## Homo sapiens KYAT1 Kynurenine--oxoglutarate transaminase 1

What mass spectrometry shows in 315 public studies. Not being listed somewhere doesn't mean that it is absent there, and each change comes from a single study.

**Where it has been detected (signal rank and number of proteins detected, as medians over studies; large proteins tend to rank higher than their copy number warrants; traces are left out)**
lens: rank 300 of 980 (1 study)
brainstem: rank 1300 of 4000 (1 study)
diffuse intrinsic pontine glioma cells: rank 1500 of 4100 (1 study)
parietal cortex: rank 1400 of 3700 (1 study)
brain: rank 1700 of 4900 (4 studies, 1400 to 2300)
white matter: rank 1500 of 3600 (3 studies, 1400 to 1600)
prefrontal cortex: rank 1000 of 1600 (1 study)
occipital cortex: rank 1600 of 3800 (1 study)
type 2 skeletal muscle fibers: rank 1100 of 1900 (1 study)
left ventricle myocardium: rank 1300 of 2700 (1 study)
heart left ventricle: rank 2200 of 6800 (2 studies, 1700 to 2600)
mammary xenograft tumor (Homo sapiens with Mus musculus): rank 2400 of 8100 (1 study)
medulla oblongata: rank 1500 of 2900 (1 study)
myocardium: rank 2100 of 6000 (1 study)
HMy2.C1R cells: rank 2400 of 7700 (1 study)
cerebral cortex: rank 2100 of 5500 (4 studies, 1700 to 3000)
choroid plexus organoids: rank 2300 of 6300 (1 study)
frontal cortex: rank 1800 of 3900 (4 studies, 1300 to 2200)
OVCAR-8 cells: rank 2400 of 6300 (2 studies, 1000 to 3800)
skeletal muscle: rank 2000 of 4200 (5 studies, 970 to 3300)
temporal lobe: rank 1900 of 3800 (1 study)
right atrium: rank 2200 of 5200 (2 studies, 2100 to 2300)
right ventricle myocardium: rank 1600 of 2600 (1 study)
LGG275 astrocytoma cells: rank 2300 of 5300 (1 study)
left atrium: rank 2300 of 5300 (1 study)
dorsolateral prefrontal cortex: rank 1700 of 2800 (1 study)
glioblastoma tumor: rank 1800 of 3100 (1 study)
cerebral organoids: rank 2700 of 7200 (4 studies, 1100 to 4200)
cerebellum: rank 1900 of 3500 (4 studies, 1700 to 2100)
olfactory bulb: rank 1700 of 2700 (1 study)
premotor cortex: rank 2000 of 3700 (1 study)
cervical squamous cell carcinoma cells: rank 2700 of 6300 (1 study)
low-grade serous ovarian cancer cells: rank 2000 of 3400 (1 study)
mammary epithelial and breast cancer cell lines: rank 2200 of 4300 (1 study)
H460 cells: rank 2800 of 6500 (1 study)
left ventricle: rank 2500 of 5000 (5 studies, 2200 to 3500)
patient-derived glioblastoma cells: rank 2300 of 4100 (1 study)
temporal cortex: rank 2500 of 4800 (2 studies, 2400 to 2600)
SK-N-BE(2) cells: rank 2700 of 5700 (2 studies, 2100 to 3300)
dentate gyrus: rank 2600 of 4900 (1 study)
NT2-D1 cells: rank 2500 of 4800 (1 study)
hepatocytes: rank 2400 of 4100 (3 studies, 2200 to 2700)
prostate cancer cells: rank 3600 of 9600 (1 study)
heart: rank 2500 of 4300 (2 studies, 2400 to 2600)
chronic lymphocytic leukemia cells: rank 2300 of 3800 (3 studies, 2000 to 2300)
telencephalic organoids: rank 2900 of 5900 (1 study)
Purkinje cells: rank 2200 of 3400 (1 study)
CD4+CCR6+ T cells: rank 2700 of 5000 (1 study)
hippocampus: rank 2500 of 4500 (2 studies, 2500 to 2600)
KM12 cells: rank 2500 of 4300 (1 study)
double-positive cells: rank 2900 of 5800 (1 study)
hepatocyte spheroids: rank 2300 of 3700 (1 study)
neurons: rank 3000 of 5800 (1 study)
substantia nigra: rank 2800 of 5000 (2 studies, 2500 to 3000)
naive T cells: rank 2900 of 5400 (1 study)
liver: rank 2900 of 5300 (8 studies, middle half 2700 to 3200)
primary hepatocytes: rank 2900 of 5400 (2 studies, 2500 to 3300)
peripheral blood mononuclear cells: rank 3100 of 5900 (3 studies, 2900 to 4000)
SW480 cells: rank 3500 of 7900 (3 studies, 3500 to 3800)
CD8+ CAR-T cells: rank 3200 of 6400 (1 study)
retinal pigment epithelium: rank 3400 of 7100 (1 study)
iPSC-derived retinal pigment epithelium: rank 3500 of 7600 (1 study)
SW620 cells: rank 3300 of 6800 (3 studies, 3200 to 4600)
soleus muscle: rank 2800 of 4700 (2 studies, 1800 to 3700)
lymphoma cell lines: rank 3900 of 9100 (1 study)
SK-N-BE(2)-C cells: rank 2800 of 4700 (1 study)
articular chondrocytes: rank 3500 of 7200 (1 study)
GP2d cells: rank 3300 of 6700 (1 study)
prostate cancer organoids: rank 3500 of 7100 (1 study)
Panc-1 cells: rank 3400 of 7000 (2 studies, 2000 to 4900)
cortical organoids: rank 3100 of 5500 (2 studies, 2900 to 3200)
Jurkat cells: rank 3500 of 7200 (6 studies, 2600 to 4400)
LPS141 cells: rank 3400 of 6600 (1 study)
sperm: rank 3000 of 5000 (3 studies, 2600 to 4300)
NCI-H660 cells: rank 4100 of 9500 (1 study)
K562 cells: rank 3600 of 7300 (11 studies, middle half 3400 to 4000)
neural progenitor cells: rank 3500 of 6700 (2 studies, 3300 to 3800)
MM.1S cells: rank 3600 of 6900 (4 studies, 2200 to 4100)
2-cell embryo: rank 3400 of 6100 (1 study)
NALM-6 cells: rank 3900 of 8100 (1 study)
stem cell-derived cerebral organoids: rank 3300 of 5600 (1 study)
pancreatic islets: rank 3700 of 6900 (1 study)
HEK293 Flp-In cells: rank 4100 of 8400 (1 study)
A2780 cells: rank 3900 of 7600 (2 studies, 3800 to 4000)
kidney: rank 2900 of 4200 (2 studies, 1400 to 4400)
memory T cells: rank 3300 of 5500 (1 study)
interventricular septum: rank 3300 of 5400 (1 study)
cancer cell lines: rank 3800 of 7300 (1 study)
enteroids: rank 3600 of 6300 (1 study)
osteoblasts: rank 3800 of 7100 (1 study)
iPSC-derived neurons: rank 3900 of 7500 (4 studies, 3500 to 4500)
JeKo-1 cells: rank 3400 of 5500 (1 study)
A431 cells: rank 4100 of 7900 (1 study)
Merkel cell carcinoma xenograft tumor (Homo sapiens with Mus musculus): rank 4700 of 11000 (1 study)
entorhinal cortex: rank 3200 of 4800 (1 study)
U2OS cells: rank 3900 of 7400 (5 studies, 3700 to 4500)
293T cells (Homo sapiens with Severe acute respiratory syndrome coronavirus 2): rank 4000 of 7600 (1 study)
metastatic pancreatic ductal adenocarcinoma tumor: rank 3900 of 7000 (1 study)
osteosarcoma cells: rank 3900 of 7100 (1 study)
induced neurons: rank 3800 of 6700 (2 studies, 3100 to 4600)
GAMG cells: rank 3800 of 6600 (1 study)
skin organoid epidermis: rank 3900 of 7100 (1 study)
iPSC-derived astrocytes: rank 3600 of 6000 (2 studies, 3000 to 4200)
MDA-MB-231 cells: rank 4100 of 7800 (6 studies, 3300 to 4900)
embryoid bodies: rank 4600 of 9500 (1 study)
kidney cortex: rank 3700 of 6200 (1 study)
iPSC-derived midbrain dopaminergic neurons: rank 3900 of 6800 (2 studies, 3500 to 4200)
Caco-2 cells (Homo sapiens with Severe acute respiratory syndrome coronavirus 2): rank 3400 of 5200 (1 study)
iPSC-derived cardiomyocytes: rank 4300 of 8600 (2 studies, 3600 to 5100)
glioma stem cells: rank 4300 of 8500 (2 studies, 4100 to 4600)
high-grade glioma: rank 3200 of 4600 (1 study)
A673 cells: rank 3800 of 6300 (1 study)
MCF10A cells: rank 4300 of 8300 (2 studies, 3600 to 5000)
tumor pericytes: rank 3600 of 5600 (1 study)
HAP1 cells: rank 4100 of 7200 (5 studies, 3700 to 5300)
microglia: rank 4100 of 7200 (1 study)
KM12SM cells: rank 3900 of 6700 (1 study)
SaOS-2 cells: rank 4000 of 7000 (1 study)
BT-474 cells: rank 3300 of 4800 (1 study)
293T cells: rank 4200 of 7600 (1 study)
embryonic stem cells: rank 4300 of 8100 (4 studies, 2900 to 4800)
RC-K8 cells: rank 4300 of 7800 (1 study)
Ewing sarcoma cells: rank 4100 of 7300 (1 study)
PC-3 cells: rank 4300 of 7900 (2 studies, 3900 to 4700)
bone marrow mesenchymal stem cells: rank 4100 of 7100 (1 study)
SH-SY5Y cells: rank 4200 of 7500 (8 studies, middle half 3800 to 4700)
DAOY cells: rank 4100 of 7000 (1 study)
induced pluripotent stem cells: rank 4400 of 7900 (9 studies, middle half 4100 to 5000)
HCCLM3 cells: rank 3800 of 5800 (1 study)
OV81.2 cells: rank 4200 of 7200 (1 study)
LNCaP AI cells: rank 4100 of 6700 (1 study)
medulloblastoma: rank 4600 of 8200 (1 study)
foreskin fibroblasts: rank 4800 of 9000 (1 study)
jejunal enteroids: rank 4100 of 6700 (1 study)
Ramos cells: rank 4100 of 6700 (2 studies, 3800 to 4500)
BT-549 cells: rank 4400 of 7500 (1 study)
A375 cells: rank 4700 of 8600 (2 studies, 3700 to 5700)
HEK293 cells: rank 4400 of 7500 (14 studies, middle half 3500 to 5000)
medulloblastoma tumor: rank 4600 of 8300 (1 study)
colorectal cancer organoids: rank 4100 of 6400 (1 study)
22Rv1 cells: rank 4300 of 7000 (2 studies, 3500 to 5000)
KBM-7 cells: rank 4400 of 7500 (1 study)
LP-1 cells: rank 4600 of 8100 (1 study)
KM12L4a cells: rank 3900 of 5600 (1 study)
iPSC-derived dopaminergic neurons: rank 4800 of 8800 (1 study)
T-ALL cells: rank 4500 of 7500 (1 study)
LS180 cells: rank 5400 of 11000 (1 study)
renal proximal tubular epithelial cells: rank 4500 of 7500 (1 study)
SK-MEL-28 cells: rank 5400 of 11000 (1 study)
giant cell tumor of bone cells: rank 4400 of 7000 (1 study)
renal proximal tubular epithelial cells (Homo sapiens with BK polyomavirus): rank 4500 of 7500 (1 study)
LX-2 cells: rank 4500 of 7300 (2 studies, 4300 to 4700)
skin fibroblasts: rank 4500 of 7300 (2 studies, 2900 to 6100)
cardiac organoids: rank 4300 of 6600 (1 study)
HUVEC: rank 5000 of 8900 (2 studies, 4400 to 5600)
HCT116 cells: rank 5100 of 9000 (3 studies, 4600 to 6300)
SK-MEL-2 cells: rank 4300 of 6600 (1 study)
HepG2 cells: rank 4900 of 8200 (3 studies, 3600 to 5500)
Flp-In 293 cells: rank 4700 of 7700 (1 study)
glioblastoma cells: rank 5100 of 8700 (2 studies, 4000 to 6100)
MOLT-4 cells: rank 4300 of 6100 (1 study)
A549-ACE2 cells (Homo sapiens with Severe acute respiratory syndrome coronavirus 2): rank 4300 of 6300 (1 study)
lentoid bodies: rank 5100 of 8700 (1 study)
endothelial colony forming cells: rank 5000 of 8300 (1 study)
HMC3 cells: rank 4900 of 8200 (1 study)
MDA-MB-468 cells: rank 5700 of 11000 (1 study)
exocrine pancreas: rank 4500 of 6700 (1 study)
GSC456 glioblastoma stem cells: rank 4600 of 7000 (1 study)
kidney tubulointerstitium: rank 4500 of 6800 (1 study)
IMR-90 cells: rank 4800 of 7500 (1 study)
HEK293T cells: rank 4800 of 7500 (10 studies, middle half 4400 to 5200)
urothelial cells: rank 4800 of 7500 (1 study)
MCF-7 cells: rank 5000 of 8200 (2 studies, 5000 to 5100)
SNU-423 cells: rank 4500 of 6600 (1 study)
OPM-2 cells: rank 5100 of 8100 (1 study)
PSN1 cells: rank 5300 of 8900 (1 study)
urothelial cells (Homo sapiens with BK polyomavirus): rank 4900 of 7500 (1 study)
lung endothelial cells: rank 5200 of 8500 (1 study)
MV4-11 cells: rank 5200 of 8400 (2 studies, 4700 to 5700)
Huh7 cells: rank 5100 of 8200 (5 studies, 3100 to 5200)
COR-L24 cells: rank 5300 of 8500 (1 study)
iPSC-derived neural cells: rank 5200 of 8300 (1 study)
umbilical vein endothelial cells: rank 4700 of 6700 (1 study)
Flp-In T-REx 293 cells: rank 5200 of 8300 (1 study)
OCI-Ly1 cells: rank 5100 of 7900 (1 study)
iPSC-derived neuronal cells: rank 5000 of 7600 (1 study)
placenta barrier model: rank 4800 of 7000 (1 study)
mesenchymal stem cells: rank 5000 of 7500 (1 study)
colon organoids: rank 5000 of 7500 (1 study)
Huh7 cells (Homo sapiens with Severe acute respiratory syndrome coronavirus 2): rank 5100 of 7600 (1 study)
A549 cells: rank 5200 of 7900 (5 studies, 2400 to 5900)
BE(2)-C cells: rank 5100 of 7400 (1 study)
blood outgrowth endothelial cells: rank 5400 of 8300 (1 study)
HT-29 cells: rank 5800 of 9400 (2 studies, 5300 to 6300)
brain endothelial cells: rank 5500 of 8500 (1 study)
iPSC-derived astrocytes (Homo sapiens with JC polyomavirus): rank 5300 of 7600 (1 study)
kidney tubular epithelial cells: rank 5900 of 9200 (1 study)
kidney endothelial cells: rank 5600 of 8500 (1 study)
aortic endothelial cells: rank 5700 of 8600 (1 study)
HFFF-TERT fibroblasts (Homo sapiens with Human betaherpesvirus 5): rank 5400 of 7800 (1 study)
liver endothelial cells: rank 5800 of 8400 (1 study)
cardiac endothelial cells: rank 5800 of 8400 (1 study)
DLD-1 cells: rank 6200 of 9300 (2 studies, 5700 to 6700)
D283 Med cells: rank 6300 of 9600 (1 study)
1321N1 cells: rank 7200 of 11000 (1 study)

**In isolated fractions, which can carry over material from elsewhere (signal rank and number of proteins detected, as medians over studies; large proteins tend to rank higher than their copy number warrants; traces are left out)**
bone marrow mesenchymal stromal cells, culture medium: rank 310 of 1900 (1 study)
dental pulp stem cells, culture medium: rank 360 of 2300 (1 study)
stem cells from human exfoliated deciduous teeth, culture medium: rank 350 of 2100 (1 study)
spinal cord, synaptoneurosomes: rank 1200 of 5500 (1 study)
angular gyrus, sarkosyl-insoluble fraction: rank 1800 of 7500 (1 study)

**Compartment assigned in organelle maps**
cytosol: U2OS cells, Flp-In 293 cells, HEK293 cells, SGBS adipocytes, iNeurons
mitochondrion (UniProt gives cytoplasm and cytosol): MRC-5 cells, HFFF2 cells

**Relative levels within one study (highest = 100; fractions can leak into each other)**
MDA-MB-157 cells 100, SUM149PT cells 86, T47D cells 85, HCC1419 cells 62, down to MCF7 cells 50
MDA-MB-231 cells 100, HCC2157 cells 75, BT-549 cells 68, HCC1599 cells 67, down to MDA-MB-453 cells 48
G-361 cells 100, A375 cells 90, SH-4 cells 77, SK-MEL-3 cells 61, down to SK-MEL-1 cells 29
380 cells 100, MHH-CALL-3 cells 76, SEM cells 75, ALL-PO cells 72, down to NALM-16 cells 41
A431 cells 100, K562 cells 37, NCI-H1975 cells 23, MCF7 cells 21, down to SK-MEL-147 cells 13
K562 cells 100, NOMO-1 cells 33, MOLM-16 cells 29

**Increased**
human C3A hepatocellular carcinoma cells | 3D culture vs 2D culture | 1.9x (n=3)
10-week cortical organoids differentiated from human induced pluripotent stem cells vs human induced pluripotent stem cells (UCLiOO017-A-1 line) | cortical organoids (IDMA medium) vs undifferentiated iPSCs | 1.9x (n=3)
conditioned medium of human DiFi colorectal cancer cells | 3D bioreactor vs 2D plate culture, supermeres | quantified only in Supermere 3D (n=3)
FACS-sorted erythroid cells from in vitro differentiation of human CD34+ hematopoietic stem and progenitor cells | orthochromatic stage vs polychromatophilic stage | 2x (n=4)
human HEK293T cells | chronic heat stress 39 °C for 4 days vs 37 °C, Hsp90β knockout | 1.7x (n=3)
CD34-positive hematopoietic stem cells from mobilized peripheral blood of healthy donors, expanded in vitro | 14 days on 2D polystyrene vs day 0 | 1.7x (n=4)
NP-40-insoluble fraction of human IMR90 lung fibroblasts | replicative senescent vs proliferative, both ATP-supplemented | 1.7x (n=4)
human iPSC-derived cells carrying doxycycline-inducible NGN2, cultured feeder-free | day 7 of neuronal induction vs undifferentiated iPSCs | 1.7x (n=3)
human K562 cells stably transduced with a lentiviral vector | LIN28A overexpression vs empty vector | 1.7x (n=3)
human LNCaP cells grown in charcoal-stripped serum medium | 10 nM R1881 vs ethanol vehicle | 3.2x (n=3)
human LUHMES cells differentiated towards neurons in culture | day 15 of differentiation vs day 0, wild type | 2.6x (n=3)
human MDA-MB-231 breast cancer cells | palbociclib (7 days) vs DMSO, in serum-containing medium | 1.3x (n=2)
human MDA-MB-231 triple-negative breast cancer cells | radioresistant vs parental (radiosensitive) | 3.1x (n=3)
human MM.1S multiple myeloma cells | pomalidomide (24 h) vs DMSO | 1.4x (n=2)
human MM.1S multiple myeloma cells | YKL-06-102 (24 h) vs DMSO | 1.4x (n=2)
human pancreatic ductal adenocarcinoma cells | JWJ-01-306 (3 days) vs DMSO | 1.6x (n=3)
human pancreatic ductal adenocarcinoma cells | sotorasib plus JWJ-01-306 vs sotorasib alone (3 days) | 1.7x (n=3)
human pancreatic ductal adenocarcinoma cells | JWJ-01-306 (5 days) vs DMSO | 2.2x (n=3)
human pancreatic ductal adenocarcinoma cells | sotorasib plus JWJ-01-306 vs sotorasib alone (5 days) | 1.9x (n=3)
human PaTu-8902 pancreatic cancer cells | 5 uM brequinar (24 h) vs DMSO | 1.4x (n=3)
human SH-SY5Y neuroblastoma cells | differentiation for 10 days vs undifferentiated, wild type | 1.5x (n=3)
human SW1222 colorectal cancer cells | hypoxia vs normoxia, both at pH 6.4 | 1.7x (n=3)
human SW1222 colorectal cancer cells | acidic pH 6.4 vs pH 7.4, both in hypoxia | 3x (n=3)
laser-microdissected grey matter of temporal cortex from human post-mortem brain | semantic dementia vs non-demented controls | 1.5x (n=22)
human WERI-RB1 retinoblastoma cells | etoposide-resistant WERI-ETOR vs parental WERI-RB1 | 1.8x (n=5)

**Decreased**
human 22Rv1 prostate cancer cells vs human RWPE-1 benign prostate epithelial cells | 22Rv1 prostate cancer cells vs benign RWPE-1 cells, both in MEM | 2x (n=3)
human ASC/TERT1 adipose-derived mesenchymal stem cells carrying an empty vector | osteogenic induction for 14 days vs growth medium (day 0), mock control cells | 1.9x (n=3)
human ASC/TERT1 adipose-derived mesenchymal stem cells carrying a control shRNA vector | osteogenic induction for 14 days vs growth medium (day 0), control shRNA cells | 3.1x (n=3)
primary B cells isolated from human peripheral blood and cultured | EBV infection (2 days) vs uninfected | 1.9x (n=3)
primary B cells isolated from human peripheral blood and cultured | EBV infection (4 days) vs uninfected | 2.4x (n=3)
primary B cells isolated from human peripheral blood and cultured | EBV infection (7 days) vs uninfected | 2.4x (n=3)
primary B cells isolated from human peripheral blood and cultured | EBV infection (14 days) vs uninfected | 2.9x (n=3)
primary B cells isolated from human peripheral blood and cultured | EBV infection (28 days) vs uninfected | 3.2x (n=3)
primary chronic lymphocytic leukemia B cells from peripheral blood of patients, cultured ex vivo | 96 h after BCR stimulation vs before stimulation | 1.7x (n=6)
primary human coronary artery endothelial cells cultured for 7 days | 1% O2 vs 20% O2 for 7 days | quantified only in 20% O2 (n=5)
human FreeStyle 293-F (HEK293) suspension cells | AAV5 triple transfection (72 h) vs mock transfection | 2.3x (n=3)
human HEK293T cells | chronic heat stress 39 °C for 1 day vs 37 °C, wild type | 1.8x (n=3)
human HT-1080 cells | PSTK knockout vs wild type | 2.3x (n=5)
human HT-1080 cells | PSTK knockout vs wild type, both treated with BSO | 2.3x (n=5)
H9 human embryonic stem cells differentiating into induced neurons by NGN2 induction | day 1 vs day 0 of neuronal differentiation | 1.4x (n=2)
H9 human embryonic stem cells differentiating into induced neurons by NGN2 induction | day 2 vs day 0 of neuronal differentiation | 1.3x (n=2)
H9 human embryonic stem cells differentiating into induced neurons by NGN2 induction | day 4 vs day 0 of neuronal differentiation | 1.4x (n=2)
H9 human embryonic stem cells differentiating into induced neurons by NGN2 induction | day 6 vs day 0 of neuronal differentiation | 1.5x (n=2)
H9 human embryonic stem cells differentiating into induced neurons by NGN2 induction | day 8 vs day 0 of neuronal differentiation | 1.3x (n=2)
human induced pluripotent stem cells differentiated into keratinocytes in culture | day 17 of differentiation vs day 0 | 1.8x (n=5)
human jejunal enteroids derived from adult stem cells | basal-out suspension culture vs Matrigel culture, both in differentiation medium for 6 days | 4.5x (n=4)
kidney organoids differentiated from human induced pluripotent stem cells | day 34 vs day 22 of differentiation | 4.2x (n=3)
formalin-fixed paraffin-embedded liver tissue from patients with hepatocellular carcinoma | lymphocyte-rich hepatocellular carcinoma vs adjacent normal tissue | 2.6x (n=13)
immune cell-depleted cell pellets (tumor, hepatocyte and stromal cells) from liver tissue of patients with hepatocellular carcinoma | hepatocellular carcinoma tumor vs adjacent non-tumorous liver | 2.1x (n=29)
human LNCaP prostate cancer cells vs human RWPE-1 benign prostate epithelial cells | LNCaP prostate cancer cells vs benign RWPE-1 cells, both in MEM | 2.9x (n=3)
human PC3 prostate cancer cells vs human RWPE-1 benign prostate epithelial cells | PC3 prostate cancer cells vs benign RWPE-1 cells, both in MEM | 2.1x (n=3)
human RD-ES Ewing sarcoma cells with doxycycline-inducible EWSR1-FLI1 shRNA | doxycycline-induced EWSR1-FLI1 knockdown vs untreated | 2.8x (n=3)
human ReNcell neural stem cells differentiated into neurons | day 18 vs day 0 of neuronal induction, 3D culture | 1.4x (n=2)
human SH-SY5Y neuroblastoma cells | retinoic acid (7 days) vs vehicle | quantified only in vehicle 7 d (n=3)
human umbilical vein endothelial cells (HUVEC) cultured under flow or static conditions | laminar shear stress vs static | 1.8x (n=4)

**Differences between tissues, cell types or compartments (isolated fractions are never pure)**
Homo sapiens CD4+ T cells | nucleus vs cytosol, resting cells | 2.7x lower (n=3)
Homo sapiens CD4+ T cells | membrane/organelle fraction vs cytosol, resting cells | 2.5x lower (n=3)
cortical brain tissue of healthy adult humans | isolated cerebral vessels vs bulk cortical tissue | 1.9x lower (n=4)
conditioned medium of human DiFi colorectal cancer cells | supermeres vs extracellular vesicle pellet, 3D culture | quantified only in Supermere 3D (n=3)
laser-microdissected formalin-fixed post-mortem human brain tissue | white matter vs cortex in control brain | 1.9x higher (n=3)